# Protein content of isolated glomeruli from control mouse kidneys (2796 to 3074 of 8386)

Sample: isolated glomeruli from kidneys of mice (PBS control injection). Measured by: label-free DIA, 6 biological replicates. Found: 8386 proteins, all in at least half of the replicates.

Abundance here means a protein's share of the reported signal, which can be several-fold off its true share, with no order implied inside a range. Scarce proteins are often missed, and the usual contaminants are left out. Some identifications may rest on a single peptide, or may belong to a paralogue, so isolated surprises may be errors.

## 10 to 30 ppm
{"symbol": "A1cf", "protein name": "APOBEC1 complementation factor"}
{"symbol": "Aadac", "protein name": "Arylacetamide deacetylase"}
{"symbol": "Abcb7", "protein name": "Iron-sulfur clusters transporter ABCB7, mitochondrial"}
{"symbol": "Ace", "protein name": "Angiotensin-converting enzyme"}
{"symbol": "Acot7", "protein name": "Cytosolic acyl coenzyme A thioester hydrolase"}
{"symbol": "Acp1", "protein name": "Low molecular weight phosphotyrosine protein phosphatase"}
{"symbol": "Acyp1", "protein name": "Acylphosphatase-1"}
{"symbol": "Adam9", "protein name": "Disintegrin and metalloproteinase domain-containing protein 9"}
{"symbol": "Adap2", "protein name": "Arf-GAP with dual PH domain-containing protein 2"}
{"symbol": "Afap1l2", "protein name": "Actin filament-associated protein 1-like 2"}
{"symbol": "Agfg2", "protein name": "Arf-GAP domain and FG repeat-containing protein 2"}
{"symbol": "Agpat1", "protein name": "1-acyl-sn-glycerol-3-phosphate acyltransferase alpha"}
{"symbol": "Ahcyl2", "protein name": "Putative adenosylhomocysteinase 3"}
{"symbol": "Ank2", "protein name": "Ankyrin-2"}
{"symbol": "Ano1", "protein name": "Anoctamin-1"}
{"symbol": "Ap1g1", "protein name": "AP-1 complex subunit gamma-1"}
{"symbol": "Apbb1ip", "protein name": "Amyloid beta A4 precursor protein-binding family B member 1-interacting protein"}
{"symbol": "Apex1", "protein name": "DNA repair nuclease/redox regulator APEX1"}
{"symbol": "Aqr", "protein name": "RNA helicase aquarius"}
{"symbol": "Arhgap31", "protein name": "Rho GTPase-activating protein 31"}
{"symbol": "Arl3", "protein name": "ADP-ribosylation factor-like protein 3"}
{"symbol": "Atl2", "protein name": "Atlastin-2"}
{"symbol": "Atp6v1c2", "protein name": "V-type proton ATPase subunit C 2"}
{"symbol": "Atrx", "protein name": "Transcriptional regulator ATRX"}
{"symbol": "Atxn2l", "protein name": "Ataxin-2-like protein"}
{"symbol": "Azi2", "protein name": "5-azacytidine-induced protein 2"}
{"symbol": "Bet1l", "protein name": "BET1-like protein"}
{"symbol": "Bicd2", "protein name": "Protein bicaudal D homolog 2"}
{"symbol": "Bid", "protein name": "BH3-interacting domain death agonist"}
{"symbol": "Blmh", "protein name": "Bleomycin hydrolase"}
{"symbol": "Bloc1s1", "protein name": "Biogenesis of lysosome-related organelles complex 1 subunit 1"}
{"symbol": "Bmp2k", "protein name": "BMP-2-inducible protein kinase"}
{"symbol": "Bod1l", "protein name": "Biorientation of chromosomes in cell division protein 1-like 1"}
{"symbol": "Btnl9", "protein name": "Butyrophilin-like protein 9"}
{"symbol": "Bub3", "protein name": "Mitotic checkpoint protein BUB3"}
{"symbol": "C6", "protein name": "Complement component C6"}
{"symbol": "C8b", "protein name": "Complement component C8 beta chain"}
{"symbol": "Cbr3", "protein name": "Carbonyl reductase [NADPH] 3"}
{"symbol": "Ccdc124", "protein name": "Coiled-coil domain-containing protein 124"}
{"symbol": "Ccdc127", "protein name": "Coiled-coil domain-containing protein 127"}
{"symbol": "Ccdc51", "protein name": "Mitochondrial potassium channel"}
{"symbol": "Ccl6", "protein name": "C-C motif chemokine 6"}
{"symbol": "Ccnyl1", "protein name": "Cyclin-Y-like protein 1"}
{"symbol": "Cd300lg", "protein name": "CMRF35-like molecule 9"}
{"symbol": "Cdk11b", "protein name": "Cyclin-dependent kinase 11B"}
{"symbol": "Cgn", "protein name": "Cingulin"}
{"symbol": "Champ1", "protein name": "Chromosome alignment-maintaining phosphoprotein 1"}
{"symbol": "Chmp1a", "protein name": "Charged multivesicular body protein 1a"}
{"symbol": "Cltrn", "protein name": "Collectrin"}
{"symbol": "Cmc4", "protein name": "Cx9C motif-containing protein 4"}
{"symbol": "Cox17", "protein name": "Cytochrome c oxidase copper chaperone"}
{"symbol": "Cpsf3", "protein name": "Cleavage and polyadenylation specificity factor subunit 3"}
{"symbol": "Creld2", "protein name": "Protein disulfide isomerase Creld2"}
{"symbol": "Crim1", "protein name": "Cysteine-rich motor neuron 1 protein"}
{"symbol": "Cryzl1", "protein name": "Quinone oxidoreductase-like protein 1"}
{"symbol": "Ctnnbl1", "protein name": "Beta-catenin-like protein 1"}
{"symbol": "Cuedc1", "protein name": "CUE domain-containing protein 1"}
{"symbol": "Cyb5r1", "protein name": "NADH-cytochrome b5 reductase 1"}
{"symbol": "Cyfip1", "protein name": "Cytoplasmic FMR1-interacting protein 1"}
{"symbol": "Cyp2d11", "protein name": "Cytochrome P450 2D11"}
{"symbol": "Cyp2d22", "protein name": "Cytochrome P450 CYP2D22"}
{"symbol": "Dach1", "protein name": "Dachshund homolog 1"}
{"symbol": "Dctn5", "protein name": "Dynactin subunit 5"}
{"symbol": "Ddx27", "protein name": "Probable ATP-dependent RNA helicase DDX27"}
{"symbol": "Degs1", "protein name": "Sphingolipid delta(4)-desaturase DES1"}
{"symbol": "Dnajb12", "protein name": "DnaJ homolog subfamily B member 12"}
{"symbol": "Dnm1l", "protein name": "Dynamin-1-like protein"}
{"symbol": "Dpp3", "protein name": "Dipeptidyl peptidase 3"}
{"symbol": "Drg1", "protein name": "Developmentally-regulated GTP-binding protein 1"}
{"symbol": "Dtymk", "protein name": "Thymidylate kinase"}
{"symbol": "Dync1li2", "protein name": "Cytoplasmic dynein 1 light intermediate chain 2"}
{"symbol": "Dynlt3", "protein name": "Dynein light chain Tctex-type 3"}
{"symbol": "Ece1", "protein name": "Endothelin-converting enzyme 1"}
{"symbol": "Echdc1", "protein name": "Ethylmalonyl-CoA decarboxylase"}
{"symbol": "Ecm1", "protein name": "Extracellular matrix protein 1"}
{"symbol": "Eif6", "protein name": "Eukaryotic translation initiation factor 6"}
{"symbol": "Enah", "protein name": "Protein enabled homolog"}
{"symbol": "Entpd5", "protein name": "Ectonucleoside triphosphate diphosphohydrolase 5"}
{"symbol": "Erbb2", "protein name": "Receptor tyrosine-protein kinase erbB-2"}
{"symbol": "Exosc6", "protein name": "Exosome complex component MTR3"}
{"symbol": "Extl3", "protein name": "Exostosin-like 3"}
{"symbol": "F13a1", "protein name": "Coagulation factor XIII A chain"}
{"symbol": "Fabp5", "protein name": "Fatty acid-binding protein 5"}
{"symbol": "Fam234a", "protein name": "Protein FAM234A"}
{"symbol": "Farp2", "protein name": "FERM, ARHGEF and pleckstrin domain-containing protein 2"}
{"symbol": "Fbln5", "protein name": "Fibulin-5"}
{"symbol": "Fkbp9", "protein name": "Peptidyl-prolyl cis-trans isomerase FKBP9"}
{"symbol": "Flad1", "protein name": "FAD synthase"}
{"symbol": "Fxyd1", "protein name": "Phospholemman"}
{"symbol": "G6pc1", "protein name": "Glucose-6-phosphatase catalytic subunit 1"}
{"symbol": "Gatb", "protein name": "Glutamyl-tRNA(Gln) amidotransferase subunit B, mitochondrial"}
{"symbol": "Gdi1", "protein name": "Rab GDP dissociation inhibitor alpha"}
{"symbol": "Gga1", "protein name": "ADP-ribosylation factor-binding protein GGA1"}
{"symbol": "Gimap5", "protein name": "GTPase IMAP family member 5"}
{"symbol": "Glmp", "protein name": "Glycosylated lysosomal membrane protein"}
{"symbol": "Glod5", "protein name": "Glyoxalase domain-containing protein 5"}
{"symbol": "Gnpda1", "protein name": "Glucosamine-6-phosphate deaminase 1"}
{"symbol": "Gprin3", "protein name": "G protein-regulated inducer of neurite outgrowth 3"}
{"symbol": "Grsf1", "protein name": "G-rich sequence factor 1"}
{"symbol": "Hacd3", "protein name": "Very-long-chain (3R)-3-hydroxyacyl-CoA dehydratase 3"}
{"symbol": "Hccs", "protein name": "Holocytochrome c-type synthase"}
{"symbol": "Hexb", "protein name": "Beta-hexosaminidase subunit beta"}
{"symbol": "Hint3", "protein name": "Adenosine 5'-monophosphoramidase HINT3"}
{"symbol": "Hspb8", "protein name": "Heat shock protein beta-8"}
{"symbol": "Htatsf1", "protein name": "17S U2 SnRNP complex component HTATSF1"}
{"symbol": "Ifi30", "protein name": "Gamma-interferon-inducible lysosomal thiol reductase"}
{"symbol": "Igkv8-24", "protein name": "Ig-like domain-containing protein"}
{"symbol": "Ints5", "protein name": "Integrator complex subunit 5"}
{"symbol": "Ipo7", "protein name": "Importin-7"}
{"symbol": "Iqce", "protein name": "IQ domain-containing protein E"}
{"symbol": "Itpkb", "protein name": "Kinase"}
{"symbol": "Jak1", "protein name": "Tyrosine-protein kinase JAK1"}
{"symbol": "Khdrbs3", "protein name": "KH domain-containing, RNA-binding, signal transduction-associated protein 3"}
{"symbol": "Kidins220", "protein name": "ANK_REP_REGION domain-containing protein"}
{"symbol": "Klc1", "protein name": "Kinesin light chain 1"}
{"symbol": "Lamc3", "protein name": "Laminin subunit gamma-3"}
{"symbol": "Larp7", "protein name": "La-related protein 7"}
{"symbol": "Lmod1", "protein name": "Leiomodin-1"}
{"symbol": "Lonp2", "protein name": "Lon protease homolog 2, peroxisomal"}
{"symbol": "Lrrfip1", "protein name": "Leucine-rich repeat flightless-interacting protein 1"}
{"symbol": "Ltbp4", "protein name": "Latent-transforming growth factor beta-binding protein 4"}
{"symbol": "Ly6g2", "protein name": "UPAR/Ly6 domain-containing protein"}
{"symbol": "Lyrm2", "protein name": "LYR motif-containing protein 2"}
{"symbol": "Maff", "protein name": "Transcription factor MafF"}
{"symbol": "Man2a1", "protein name": "Alpha-mannosidase 2"}
{"symbol": "Mbd2", "protein name": "Methyl-CpG-binding domain protein 2"}
{"symbol": "Mdc1", "protein name": "Mediator of DNA damage checkpoint protein 1"}
{"symbol": "Mdp1", "protein name": "Magnesium-dependent phosphatase 1"}
{"symbol": "Mgam", "protein name": "Maltase-glucoamylase"}
{"symbol": "Mlf2", "protein name": "Myeloid leukemia factor 2"}
{"symbol": "Mlkl", "protein name": "Mixed lineage kinase domain-like protein"}
{"symbol": "Mlxipl", "protein name": "Carbohydrate-responsive element-binding protein"}
{"symbol": "Mndal", "protein name": "Myeloid cell nuclear differentiation antigen-like protein"}
{"symbol": "Mob4", "protein name": "MOB-like protein phocein"}
{"symbol": "Mrpl10", "protein name": "Large ribosomal subunit protein uL10m"}
{"symbol": "Mrpl18", "protein name": "Large ribosomal subunit protein uL18m"}
{"symbol": "Mrpl22", "protein name": "Large ribosomal subunit protein uL22m"}
{"symbol": "Mrps18a", "protein name": "Large ribosomal subunit protein mL66"}
{"symbol": "Mrps27", "protein name": "Small ribosomal subunit protein mS27"}
{"symbol": "Mrps31", "protein name": "Small ribosomal subunit protein mS31"}
{"symbol": "Mrrf", "protein name": "Ribosome-recycling factor, mitochondrial"}
{"symbol": "Mrtfb", "protein name": "Myocardin-related transcription factor B"}
{"symbol": "Mtcl1", "protein name": "Microtubule cross-linking factor 1"}
{"symbol": "Mtpap", "protein name": "Poly(A) RNA polymerase, mitochondrial"}
{"symbol": "Myadm", "protein name": "Myeloid-associated differentiation marker"}
{"symbol": "Myorg", "protein name": "Myogenesis-regulating glycosidase"}
{"symbol": "Naa50", "protein name": "N-alpha-acetyltransferase 50"}
{"symbol": "Nagk", "protein name": "N-acetyl-D-glucosamine kinase"}
{"symbol": "Ncbp1", "protein name": "Nuclear cap-binding protein subunit 1"}
{"symbol": "Ndufaf4", "protein name": "NADH dehydrogenase [ubiquinone] 1 alpha subcomplex assembly factor 4"}
{"symbol": "Ndufaf5", "protein name": "Arginine-hydroxylase NDUFAF5, mitochondrial"}
{"symbol": "Nectin1", "protein name": "Nectin-1"}
{"symbol": "Nhs", "protein name": "NHS actin-remodeling regulator"}
{"symbol": "Nhsl3", "protein name": "NHS-like protein 3"}
{"symbol": "Nipsnap3b", "protein name": "Protein NipSnap homolog 3B"}
{"symbol": "Nme3", "protein name": "Nucleoside diphosphate kinase 3"}
{"symbol": "Nsun2", "protein name": "RNA cytosine C(5)-methyltransferase NSUN2"}
{"symbol": "Nudcd2", "protein name": "NudC domain-containing protein 2"}
{"symbol": "Nup62", "protein name": "Nuclear pore glycoprotein p62"}
{"symbol": "Ociad2", "protein name": "OCIA domain-containing protein 2"}
{"symbol": "Osbpl3", "protein name": "Oxysterol-binding protein-related protein 3"}
{"symbol": "Paip2b/Paip2", "protein name": "Polyadenylate-binding protein-interacting protein 2B"}
{"symbol": "Papss1", "protein name": "Bifunctional 3'-phosphoadenosine 5'-phosphosulfate synthase 1"}
{"symbol": "Papss2", "protein name": "Bifunctional 3'-phosphoadenosine 5'-phosphosulfate synthase 2"}
{"symbol": "Parp1", "protein name": "Poly [ADP-ribose] polymerase 1"}
{"symbol": "Pde12", "protein name": "2',5'-phosphodiesterase 12"}
{"symbol": "Pdk2", "protein name": "[Pyruvate dehydrogenase (acetyl-transferring)] kinase isozyme 2, mitochondrial"}
{"symbol": "Pex6", "protein name": "Peroxisomal ATPase PEX6"}
{"symbol": "Pfas", "protein name": "Phosphoribosylformylglycinamidine synthase"}
{"symbol": "Pfkl", "protein name": "ATP-dependent 6-phosphofructokinase, liver type"}
{"symbol": "Pgm2", "protein name": "Phosphopentomutase"}
{"symbol": "Phf2", "protein name": "Lysine-specific demethylase PHF2"}
{"symbol": "Pitpna", "protein name": "Phosphatidylinositol transfer protein alpha isoform"}
{"symbol": "Plac9", "protein name": "Placenta-specific protein 9"}
{"symbol": "Plcb1", "protein name": "1-phosphatidylinositol 4,5-bisphosphate phosphodiesterase beta-1"}
{"symbol": "Pld3", "protein name": "5'-3' exonuclease PLD3"}
{"symbol": "Plekho1", "protein name": "Pleckstrin homology domain-containing family O member 1"}
{"symbol": "Plg", "protein name": "Plasminogen"}
{"symbol": "Pnpla6", "protein name": "Patatin-like phospholipase domain-containing protein 6"}
{"symbol": "Ppic", "protein name": "Peptidyl-prolyl cis-trans isomerase C"}
{"symbol": "Ppm1f", "protein name": "Protein phosphatase 1F"}
{"symbol": "Ppm1h", "protein name": "Protein phosphatase 1H"}
{"symbol": "Ppp6c", "protein name": "Serine/threonine-protein phosphatase 6 catalytic subunit"}
{"symbol": "Prom1", "protein name": "Prominin-1"}
{"symbol": "Prpf31", "protein name": "U4/U6 small nuclear ribonucleoprotein Prp31"}
{"symbol": "Prpf40a", "protein name": "Pre-mRNA-processing factor 40 homolog A"}
{"symbol": "Psmd9", "protein name": "26S proteasome non-ATPase regulatory subunit 9"}
{"symbol": "Ptpn13", "protein name": "Tyrosine-protein phosphatase non-receptor type 13"}
{"symbol": "Ptpn23", "protein name": "Tyrosine-protein phosphatase non-receptor type 23"}
{"symbol": "Pts", "protein name": "6-pyruvoyl tetrahydrobiopterin synthase"}
{"symbol": "Pygm", "protein name": "Glycogen phosphorylase, muscle form"}
{"symbol": "Rae1", "protein name": "mRNA export factor"}
{"symbol": "Ralgapb", "protein name": "Ral GTPase-activating protein subunit beta"}
{"symbol": "Rbfox2", "protein name": "RNA binding protein fox-1 homolog 2"}
{"symbol": "Rbm15", "protein name": "RNA-binding protein 15"}
{"symbol": "Rbm4", "protein name": "RNA-binding protein 4"}
{"symbol": "Rcsd1", "protein name": "CapZ-interacting protein"}
{"symbol": "Rdh11", "protein name": "Retinol dehydrogenase 11"}
{"symbol": "Rdh13", "protein name": "Retinol dehydrogenase 13"}
{"symbol": "Reep6", "protein name": "Receptor expression-enhancing protein 6"}
{"symbol": "Rfk", "protein name": "Riboflavin kinase"}
{"symbol": "Ric1", "protein name": "Guanine nucleotide exchange factor subunit RIC1"}
{"symbol": "Rin3", "protein name": "Ras and Rab interactor 3"}
{"symbol": "Rnf7", "protein name": "RING-box protein 2"}
{"symbol": "Rnpep", "protein name": "Aminopeptidase B"}
{"symbol": "Rprd2", "protein name": "Regulation of nuclear pre-mRNA domain-containing protein 2"}
{"symbol": "Rps6ka3", "protein name": "Ribosomal protein S6 kinase alpha-3"}
{"symbol": "Sars2", "protein name": "Serine--tRNA ligase, mitochondrial"}
{"symbol": "Sbf2", "protein name": "Myotubularin-related protein 13"}
{"symbol": "Sec11a", "protein name": "Signal peptidase complex catalytic subunit SEC11A"}
{"symbol": "Sec23a", "protein name": "Protein transport protein Sec23A"}
{"symbol": "Sec23b", "protein name": "Protein transport protein Sec23B"}
{"symbol": "Sec24d", "protein name": "Sec24-related gene family, member D (S. cerevisiae)"}
{"symbol": "Serpinb1a", "protein name": "Leukocyte elastase inhibitor A"}
{"symbol": "Setx", "protein name": "Probable helicase senataxin"}
{"symbol": "Sf3b4", "protein name": "Splicing factor 3B subunit 4"}
{"symbol": "Sgpp1", "protein name": "Sphingosine-1-phosphate phosphatase 1"}
{"symbol": "Slc12a3", "protein name": "Solute carrier family 12 member 3"}
{"symbol": "Slc16a1", "protein name": "Monocarboxylate transporter 1"}
{"symbol": "Slc30a1", "protein name": "Proton-coupled zinc antiporter SLC30A1"}
{"symbol": "Slpi", "protein name": "Antileukoproteinase"}
{"symbol": "Smchd1", "protein name": "Structural maintenance of chromosomes flexible hinge domain-containing protein 1"}
{"symbol": "Smpdl3a", "protein name": "Cyclic GMP-AMP phosphodiesterase SMPDL3A"}
{"symbol": "Smu1", "protein name": "WD40 repeat-containing protein SMU1"}
{"symbol": "Snrpc", "protein name": "U1 small nuclear ribonucleoprotein C"}
{"symbol": "Snx17", "protein name": "Sorting nexin-17"}
{"symbol": "Spcs3", "protein name": "Signal peptidase complex subunit 3"}
{"symbol": "Spen", "protein name": "Msx2-interacting protein"}
{"symbol": "Srprb", "protein name": "Signal recognition particle receptor subunit beta"}
{"symbol": "Srrm1", "protein name": "Serine/arginine repetitive matrix protein 1"}
{"symbol": "Stau1", "protein name": "Double-stranded RNA-binding protein Staufen homolog 1"}
{"symbol": "Stbd1", "protein name": "Starch-binding domain-containing protein 1"}
{"symbol": "Sts", "protein name": "Steryl-sulfatase"}
{"symbol": "Stx3", "protein name": "Syntaxin-3"}
{"symbol": "Supt4h1a/Supt4h1b", "protein name": "Transcription elongation factor SPT4-A"}
{"symbol": "Supt6h", "protein name": "Transcription elongation factor SPT6"}
{"symbol": "Swap70", "protein name": "Switch-associated protein 70"}
{"symbol": "Syde1", "protein name": "Rho GTPase-activating protein SYDE1"}
{"symbol": "Taf9b", "protein name": "Transcription initiation factor TFIID subunit 9B"}
{"symbol": "Tango2", "protein name": "Transport and Golgi organization 2 homolog"}
{"symbol": "Tapbp", "protein name": "Tapasin"}
{"symbol": "Tars2", "protein name": "Threonine--tRNA ligase, mitochondrial"}
{"symbol": "Thap11", "protein name": "THAP domain-containing protein 11"}
{"symbol": "Thyn1", "protein name": "Thymocyte nuclear protein 1"}
{"symbol": "Timm13", "protein name": "Mitochondrial import inner membrane translocase subunit Tim13"}
{"symbol": "Timm17b", "protein name": "Mitochondrial import inner membrane translocase subunit Tim17-B"}
{"symbol": "Tmco1", "protein name": "Calcium load-activated calcium channel"}
{"symbol": "Tmed5", "protein name": "Transmembrane emp24 domain-containing protein 5"}
{"symbol": "Tmed7", "protein name": "GOLD domain-containing protein"}
{"symbol": "Tmem9", "protein name": "Proton-transporting V-type ATPase complex assembly regulator TMEM9"}
{"symbol": "Tmtc3", "protein name": "Protein O-mannosyl-transferase TMTC3"}
{"symbol": "Trappc13", "protein name": "Trafficking protein particle complex subunit 13"}
{"symbol": "Ttc1", "protein name": "Tetratricopeptide repeat protein 1"}
{"symbol": "Ttc13", "protein name": "TPR_REGION domain-containing protein"}
{"symbol": "Tyro3", "protein name": "Tyrosine-protein kinase receptor TYRO3"}
{"symbol": "Ubap2l", "protein name": "Ubiquitin-associated protein 2-like"}
{"symbol": "Ube2z", "protein name": "Ubiquitin-conjugating enzyme E2 Z"}
{"symbol": "Ubl5", "protein name": "Ubiquitin-like protein 5"}
{"symbol": "Ubxn1", "protein name": "UBX domain-containing protein 1"}
{"symbol": "Ufl1", "protein name": "E3 UFM1-protein ligase 1"}
{"symbol": "Ugdh", "protein name": "UDP-glucose 6-dehydrogenase"}
{"symbol": "Use1", "protein name": "Vesicle transport protein USE1"}
{"symbol": "Usp7", "protein name": "Ubiquitin carboxyl-terminal hydrolase 7"}
{"symbol": "Usp9x", "protein name": "Ubiquitin carboxyl-terminal hydrolase 9X"}
{"symbol": "Vps33a", "protein name": "Vacuolar protein sorting-associated protein 33A"}
{"symbol": "Vps35l", "protein name": "VPS35 endosomal protein-sorting factor-like"}
{"symbol": "Vwa1", "protein name": "von Willebrand factor A domain-containing protein 1"}
{"symbol": "Washc5", "protein name": "WASH complex subunit 5"}
{"symbol": "Wdr37", "protein name": "WD repeat-containing protein 37"}
{"symbol": "Wdr43", "protein name": "WD repeat-containing protein 43"}
{"symbol": "Wtap", "protein name": "Pre-mRNA-splicing regulator WTAP"}
{"symbol": "Wwox", "protein name": "WW domain-containing oxidoreductase"}
{"symbol": "Xpc", "protein name": "DNA repair protein complementing XP-C cells homolog"}
{"symbol": "Ythdf1", "protein name": "YTH domain-containing family protein 1"}
{"symbol": "Ythdf3", "protein name": "YTH domain-containing family protein 3"}
{"symbol": "Zc3h13", "protein name": "Zinc finger CCCH domain-containing protein 13"}
{"symbol": "Zc3h15", "protein name": "Zinc finger CCCH domain-containing protein 15"}
{"symbol": "Zdhhc5", "protein name": "Palmitoyltransferase ZDHHC5"}
{"symbol": "Znf787", "protein name": "Zinc finger protein 787"}